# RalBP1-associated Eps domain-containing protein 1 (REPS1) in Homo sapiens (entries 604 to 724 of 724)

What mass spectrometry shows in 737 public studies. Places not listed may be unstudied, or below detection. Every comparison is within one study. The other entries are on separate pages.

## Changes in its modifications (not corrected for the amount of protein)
* S273 phosphorylation (Q96D71): human 5637 bladder cancer cells; hypoxia and glucose deprivation vs normoxia and glucose-replete: 2-fold higher (n=3)
* S273 phosphorylation (Q96D71): human cardiac myocytes (HCM) in culture; 10% serum (10 min) vs untreated: 2.2-fold higher (n=4)
* S273 phosphorylation (Q96D71): human retinal pigment epithelial cells; USP7 inhibitor (2 h) vs untreated: 1.6-fold higher (n=3)
* S273 phosphorylation (Q96D71): human retinal pigment epithelial cells; USP7 inhibitor (4 h) vs untreated: 1.5-fold higher (n=2)
* S273 phosphorylation (Q96D71): human RPE1 epithelial cells; DYRK1B-SFB overexpression (doxycycline, 36 h) vs DYRK1B control line: 1.5-fold higher (n=2)
* S273 phosphorylation (Q96D71): differentiated human SGBS adipocytes at day 12 vs human SGBS preadipocytes; differentiated adipocytes (solvent) vs preadipocytes: 6-fold lower (n=4)
* S273 phosphorylation (Q96D71): human skin-derived mast cells cultured from skin; SCF (8 min) vs untreated: quantified only in SCF 8 min (n=3)
* S273 phosphorylation (Q96D71): human skin-derived mast cells cultured from foreskin tissue; SCF (8 min) vs untreated: quantified only in SCF 8 min (n=3)
* S274 phosphorylation (Q96D71): human BL-2 Burkitt lymphoma cells; 30 min anti-IgM stimulation vs unstimulated, both with DMSO solvent: 1.4-fold higher (n=2)
* S274 phosphorylation (Q96D71): differentiated human SGBS adipocytes at day 12 vs human SGBS preadipocytes; differentiated adipocytes (solvent) vs preadipocytes: quantified only in solvent (n=4)
* S274 phosphorylation (Q96D71): human pluripotent stem cells differentiating into cerebral organoids; 4 days vs 0 min of differentiation: 1.9-fold higher (n=4)
* S274 phosphorylation (Q96D71): human pluripotent stem cells differentiating into cerebral organoids; 8 days vs 0 min of differentiation: 1.5-fold higher (n=4)
* S392 phosphorylation (Q96D71): human 5637 bladder cancer cells; hypoxia and glucose deprivation vs normoxia and glucose-replete: 1.5-fold higher (n=3)
* S392 phosphorylation (Q96D71): human OVCAR5 ovarian cancer cells; cisplatin for 24 h vs untreated, V5 control cells: 2-fold lower (n=4)
* S392 phosphorylation (Q96D71): human RPE1 epithelial cells; DYRK1B-SFB overexpression (doxycycline, 36 h) vs DYRK1B control line: 3.8-fold lower (n=2)
* S392 phosphorylation (Q96D71): human pluripotent stem cells differentiating into cerebral organoids; 4 days vs 0 min of differentiation: 1.4-fold higher (n=4)
* S475 phosphorylation (Q96D71): human cardiac myocytes (HCM) in culture; 10% serum (10 min) vs untreated: 2.3-fold higher (n=4)
* S475 phosphorylation (Q96D71): human OVCAR5 ovarian cancer cells; cisplatin for 24 h vs untreated, V5-CT45 cells: 3.7-fold higher (n=4)
* S482 phosphorylation (Q96D71): human BL-2 Burkitt lymphoma cells; 30 min anti-IgM stimulation vs unstimulated, both with DMSO solvent: 1.7-fold higher (n=2)
* S482 phosphorylation (Q96D71): human BT-474 cells; 10% serum (10 min) vs untreated: 1.7-fold higher (n=4)
* S482 phosphorylation (Q96D71): human DLD-1 cells; 10% serum (10 min) vs untreated: 2.4-fold higher (n=4)
* S482 phosphorylation (Q96D71): human HaCaT cells; 10% serum (10 min) vs untreated: 1.7-fold higher (n=4)
* S482 phosphorylation (Q96D71): human HepG2 cells; 10% serum (10 min) vs untreated: 1.6-fold higher (n=4)
* S482 phosphorylation (Q96D71): human ML-1 cells; 10% serum (10 min) vs untreated: 1.6-fold higher (n=4)
* S482 phosphorylation (Q96D71): differentiated human SGBS adipocytes at day 12 vs human SGBS preadipocytes; differentiated adipocytes (solvent) vs preadipocytes: 1.9-fold lower (n=4)
* S482 phosphorylation (Q96D71): human SH-SY5Y neuroblastoma cells stably expressing TrkB; trametinib plus gefitinib pretreatment vs no inhibitor, both stimulated with BDNF for 45 min: 2-fold lower (n=3)
* S482 phosphorylation (Q96D71): human skin-derived mast cells cultured from skin; SCF (30 min) vs untreated: 3.6-fold higher (n=3)
* S482 phosphorylation (Q96D71): human skin-derived mast cells cultured from foreskin tissue; SCF (30 min) vs untreated: 3.6-fold higher (n=3)
* S482 phosphorylation (Q96D71): CMAS knockout THP-1 macrophages stimulated with LPS; lipid-tethered Siglec-9 glycopolypeptide vs vehicle, both with LPS for 5 min: 1.4-fold higher (n=3)
* S482 phosphorylation (Q96D71): human WM239a melanoma cells stably expressing BRAF V600E; trametinib (1 µM, 2 h) vs DMSO: 2.4-fold lower (n=4)
* S535 phosphorylation (Q96D71): human DLD-1 cells; 10% serum (10 min) vs untreated: 220-fold higher (n=4)
* S537 phosphorylation (Q96D71): human 59M ovarian cancer cells; CT45 siRNA vs control siRNA, untreated: 2.7-fold higher (n=4)
* S537 phosphorylation (Q96D71): human 59M ovarian cancer cells; CT45 siRNA vs control siRNA, carboplatin: 2.1-fold higher (n=4)
* S537 phosphorylation (Q96D71): human HCT116 cells; Salmonella infection (30 min) vs uninfected: 3.3-fold lower (n=3)
* S537 phosphorylation (Q96D71): human OVCAR-8 ovarian cancer cells; brigatinib (2.5 µM, 24 h) vs untreated: 1.4-fold lower (n=3)
* S537 phosphorylation (Q96D71): differentiated human SGBS adipocytes at day 12; 2 µM rosiglitazone vs solvent control: 1.8-fold lower (n=4)
* S537 phosphorylation (Q96D71): differentiated human SGBS adipocytes at day 12 vs human SGBS preadipocytes; differentiated adipocytes (solvent) vs preadipocytes: 1.7-fold higher (n=4)
* S540 phosphorylation (Q96D71): human 59M ovarian cancer cells; CT45 siRNA vs control siRNA, untreated: 2.3-fold higher (n=4)
* S540 phosphorylation (Q96D71): human cardiac myocytes (HCM) in culture; 10% serum (10 min) vs untreated: 15-fold lower (n=4)
* S540 phosphorylation (Q96D71): human NCI-H358 lung cancer cells; MRTX1257 (24 h) vs DMSO: 4.5-fold higher (n=4)
* S540 phosphorylation (Q96D71): human HaCaT cells; 10% serum (10 min) vs untreated: 6.4-fold lower (n=4)
* S540 phosphorylation (Q96D71): human HCT116 cells; Salmonella infection (30 min) vs uninfected: 3.2-fold lower (n=3)
* S540 phosphorylation (Q96D71): human Jurkat T cells; activation for 6 h vs unstimulated: 1.7-fold higher (n=3)
* S540 phosphorylation (Q96D71): human ML-1 cells; 10% serum (10 min) vs untreated: 4.3-fold lower (n=4)
* S540 phosphorylation (Q96D71): human SW837 colorectal cancer cells; MRTX1257 (24 h) vs DMSO: 2-fold higher (n=4)
* S540 phosphorylation (Q96D71): human SW837 colorectal cancer cells; MRTX1257 (72 h) vs DMSO: 1.7-fold higher (n=4)
* S540 phosphorylation (Q96D71): CMAS knockout THP-1 macrophages stimulated with LPS; lipid-tethered Siglec-9 glycopolypeptide vs vehicle, both with LPS for 5 min: 1.6-fold lower (n=3)
* S556 phosphorylation (Q96D71): human HaCaT cells; 10% serum (10 min) vs untreated: 1100-fold lower (n=4)
* S556 phosphorylation (Q96D71): differentiated human SGBS adipocytes at day 12; 2 µM rosiglitazone vs solvent control: 1.6-fold lower (n=4)
* S556 phosphorylation (Q96D71): differentiated human SGBS adipocytes at day 12 vs human SGBS preadipocytes; differentiated adipocytes (solvent) vs preadipocytes: 2.3-fold higher (n=4)
* S558 phosphorylation (Q96D71): human DLD-1 cells; 10% serum (10 min) vs untreated: 140-fold lower (n=4)
* S558 phosphorylation (Q96D71): human HaCaT cells; 10% serum (10 min) vs untreated: 290-fold lower (n=4)
* S558 phosphorylation (Q96D71): differentiated human SGBS adipocytes at day 12; 2 µM rosiglitazone vs solvent control: 1.8-fold lower (n=4)
* S558 phosphorylation (Q96D71): differentiated human SGBS adipocytes at day 12 vs human SGBS preadipocytes; differentiated adipocytes (solvent) vs preadipocytes: 1.8-fold higher (n=4)
* S562 phosphorylation (Q96D71): human 5637 bladder cancer cells; hypoxia and glucose deprivation vs normoxia and glucose-replete: 1.9-fold higher (n=3)
* S562 phosphorylation (Q96D71): human Jurkat T cells; activation for 15 min vs unstimulated: 2.4-fold higher (n=3)
* S562 phosphorylation (Q96D71): human Jurkat T cells; activation for 6 h vs unstimulated: 3.3-fold higher (n=3)
* S562 phosphorylation (Q96D71): human Jurkat T cells; activation for 18 h vs unstimulated: 1.9-fold higher (n=3)
* S562 phosphorylation (Q96D71): human ML-1 cells; 10% serum (10 min) vs untreated: 9.7-fold lower (n=4)
* S562 phosphorylation (Q96D71): human OVCAR5 ovarian cancer cells; cisplatin for 24 h vs untreated, V5 control cells: 3-fold lower (n=4)
* S562 phosphorylation (Q96D71): human OVCAR5 ovarian cancer cells; cisplatin for 24 h vs untreated, V5-CT45 cells: 3.5-fold lower (n=4)
* S562 phosphorylation (Q96D71): human PANC-1 pancreatic carcinoma cells; vvDD-IL2 vaccinia virus infection vs mock: 1.4-fold lower (n=4)
* S562 phosphorylation (Q96D71): differentiated human SGBS adipocytes at day 12 vs human SGBS preadipocytes; differentiated adipocytes (solvent) vs preadipocytes: 1.7-fold lower (n=4)
* S667 phosphorylation (Q96D71): human BL-2 Burkitt lymphoma cells; 30 min anti-IgM stimulation vs unstimulated, both with DMSO solvent: 2.3-fold higher (n=2)
* S667 phosphorylation (Q96D71): human HaCaT cells; 10% serum (10 min) vs untreated: 13-fold higher (n=4)
* S690 phosphorylation (Q96D71): human PANC-1 pancreatic carcinoma cells; vvDD-IL2 vaccinia virus infection vs mock: 2.4-fold higher (n=4)
* S709 phosphorylation (Q96D71): human 59M ovarian cancer cells; CT45 siRNA vs control siRNA, carboplatin: 1.9-fold lower (n=4)
* S709 phosphorylation (Q96D71): human A549-ACE2 cells; SARS-CoV-2 infection (24 h) vs mock: 3.1-fold higher (n=3)
* S709 phosphorylation (Q96D71): human BL-2 Burkitt lymphoma cells; 30 min anti-IgM stimulation vs unstimulated, both with DMSO solvent: 1.4-fold higher (n=2)
* S709 phosphorylation (Q96D71): human D425 medulloblastoma cells; bFGF (50 ng/ml, 5 min) vs PBS, both with DMSO pretreatment: 1.5-fold higher (n=3)
* S709 phosphorylation (Q96D71): human D425 medulloblastoma cells; bFGF (50 ng/ml, 5 min) vs PBS, both with Prostetin pretreatment: 1.6-fold higher (n=3)
* S709 phosphorylation (Q96D71): human DLD-1 cells; 10% serum (10 min) vs untreated: 1.7-fold higher (n=4)
* S709 phosphorylation (Q96D71): human HaCaT cells; 10% serum (10 min) vs untreated: 2.1-fold higher (n=4)
* S709 phosphorylation (Q96D71): human foreskin fibroblast HFF-1 cells; monkeypox virus infection (12 h) vs mock: 2.3-fold higher (n=5)
* S709 phosphorylation (Q96D71): human foreskin fibroblast HFF-1 cells; monkeypox virus infection (24 h) vs mock: 1.7-fold higher (n=5)
* S709 phosphorylation (Q96D71): human MCF-7 breast cancer cells; FGF4 (1 h) vs untreated: 1.8-fold higher (n=3)
* S709 phosphorylation (Q96D71): human MIA PaCa-2 pancreatic cancer cells; MRTX1257 (24 h) vs DMSO: 1.7-fold lower (n=4)
* S709 phosphorylation (Q96D71): human OVCAR5 ovarian cancer cells; cisplatin for 24 h vs untreated, V5 control cells: 1.7-fold higher (n=4)
* S709 phosphorylation (Q96D71): human OVCAR-8 ovarian cancer cells; brigatinib (2.5 µM, 24 h) vs untreated: 4.8-fold lower (n=3)
* S709 phosphorylation (Q96D71): human RMS559 rhabdomyosarcoma cells (FGFR4 V550L); LY2874455 (100 nM) vs FGF1 (100 ng/ml): 4.7-fold lower (n=3)
* S709 phosphorylation (Q96D71): differentiated human SGBS adipocytes at day 12; 2 µM rosiglitazone vs solvent control: 1.5-fold lower (n=4)
* S709 phosphorylation (Q96D71): human skin-derived mast cells cultured from skin; SCF (8 min) vs untreated: 3.9-fold higher (n=3)
* S709 phosphorylation (Q96D71): human skin-derived mast cells cultured from skin; SCF (30 min) vs untreated: 3.6-fold higher (n=3)
* S709 phosphorylation (Q96D71): human skin-derived mast cells cultured from foreskin tissue; SCF (8 min) vs untreated: 3.9-fold higher (n=3)
* S709 phosphorylation (Q96D71): human skin-derived mast cells cultured from foreskin tissue; SCF (30 min) vs untreated: 3.6-fold higher (n=3)
* S709 phosphorylation (Q96D71): human SW837 colorectal cancer cells; MRTX1257 (24 h) vs DMSO: 1.6-fold lower (n=4)
* S709 phosphorylation (Q96D71): human WM239a melanoma cells stably expressing BRAF V600E; trametinib (1 µM, 2 h) vs DMSO: 4-fold lower (n=4)
* S709 phosphorylation (Q96D71): human WM239a melanoma cells stably transfected with empty vector; 100 nM trametinib (2 h) vs DMSO: 5.2-fold lower (n=4)
* S736 phosphorylation (Q96D71): human BL-2 Burkitt lymphoma cells; 30 min anti-IgM stimulation vs unstimulated, both with DMSO solvent: 2-fold higher (n=2)
* S736 phosphorylation (Q96D71): human BT-474 cells; 10% serum (10 min) vs untreated: 2.4-fold lower (n=4)
* S736 phosphorylation (Q96D71): human HCT116 cells; Salmonella infection (30 min) vs uninfected: 3.8-fold higher (n=3)
* S736 phosphorylation (Q96D71): human HCT116 cells; Salmonella infection (2 h) vs uninfected: 2.1-fold higher (n=3)
* S736 phosphorylation (Q96D71): human HCT116 cells; Salmonella infection for 2 h vs 30 min: 1.9-fold lower (n=3)
* S736 phosphorylation (Q96D71): human MIA PaCa-2 cells; 10% serum (10 min) vs untreated: 2.8-fold lower (n=4)
* S736 phosphorylation (Q96D71): human ML-1 cells; 10% serum (10 min) vs untreated: 1.9-fold higher (n=4)
* S736 phosphorylation (Q96D71): human retinal pigment epithelial cells; okadaic acid vs untreated: 1.5-fold higher (n=3)
* S740 phosphorylation (Q96D71): human cardiac myocytes (HCM) in culture; 10% serum (10 min) vs untreated: 6.6-fold higher (n=4)
* S740 phosphorylation (Q96D71): human HCT116 cells; Salmonella infection (30 min) vs uninfected: 2-fold lower (n=3)
* S740 phosphorylation (Q96D71): human HCT116 cells; Salmonella infection (2 h) vs uninfected: 2.5-fold lower (n=3)
* S751 phosphorylation (Q96D71): human BL-2 Burkitt lymphoma cells; 30 min anti-IgM stimulation vs unstimulated, both with DMSO solvent: 1.6-fold higher (n=2)
* T173 phosphorylation (Q96D71): human DLD-1 cells; 10% serum (10 min) vs untreated: 1.9-fold lower (n=4)
* T473 phosphorylation (Q96D71): human cardiac myocytes (HCM) in culture; 10% serum (10 min) vs untreated: 41-fold lower (n=4)
* T473 phosphorylation (Q96D71): human ML-1 cells; 10% serum (10 min) vs untreated: 10-fold lower (n=4)
* T478 phosphorylation (Q96D71): human BL-2 Burkitt lymphoma cells; 30 min anti-IgM stimulation vs unstimulated, both with DMSO solvent: 2.8-fold higher (n=2)
* T478 phosphorylation (Q96D71): human HCT116 cells; Salmonella infection (30 min) vs uninfected: 1.9-fold lower (n=3)
* T481 phosphorylation (Q96D71): human BT-474 cells; 10% serum (10 min) vs untreated: 5.9-fold higher (n=4)
* T481 phosphorylation (Q96D71): human Jurkat T cells; activation for 6 h vs unstimulated: 1.7-fold higher (n=3)
* T481 phosphorylation (Q96D71): human Jurkat T cells; activation for 18 h vs unstimulated: 2.1-fold higher (n=3)
* T539 phosphorylation (Q96D71): human BT-474 cells; 10% serum (10 min) vs untreated: 190-fold lower (n=4)
* T539 phosphorylation (Q96D71): differentiated human SGBS adipocytes at day 12; 2 µM rosiglitazone vs solvent control: 1.5-fold lower (n=4)
* T539 phosphorylation (Q96D71): differentiated human SGBS adipocytes at day 12 vs human SGBS preadipocytes; differentiated adipocytes (solvent) vs preadipocytes: 1.6-fold higher (n=4)
* T544 phosphorylation (Q96D71): human BT-474 cells; 10% serum (10 min) vs untreated: 4.5-fold higher (n=4)
* T544 phosphorylation (Q96D71): human cardiac myocytes (HCM) in culture; 10% serum (10 min) vs untreated: 19-fold lower (n=4)
* T544 phosphorylation (Q96D71): human OVCAR-8 ovarian cancer cells; brigatinib (2.5 µM, 24 h) vs untreated: 1.7-fold lower (n=3)
* T544 phosphorylation (Q96D71): differentiated human SGBS adipocytes at day 12; 2 µM rosiglitazone vs solvent control: 2.4-fold lower (n=4)
* T544 phosphorylation (Q96D71): differentiated human SGBS adipocytes at day 12 vs human SGBS preadipocytes; differentiated adipocytes (solvent) vs preadipocytes: 1.6-fold higher (n=4)
* T694 phosphorylation (Q96D71): human BL-2 Burkitt lymphoma cells; 30 min anti-IgM stimulation vs unstimulated, both with DMSO solvent: 1.7-fold lower (n=2)
* T721 phosphorylation (Q96D71): human OVCAR-8 ovarian cancer cells; brigatinib (2.5 µM, 24 h) vs untreated: 3-fold lower (n=3)
* Y116 phosphorylation (Q96D71): human DLD-1 cells; 10% serum (10 min) vs untreated: 240-fold lower (n=4)
* Y275 phosphorylation (Q96D71): human retinal pigment epithelial cells; USP7 inhibitor (2 h) vs untreated: 1.9-fold higher (n=3)
* Y275 phosphorylation (Q96D71): human retinal pigment epithelial cells; USP7 inhibitor (4 h) vs untreated: 2-fold higher (n=2)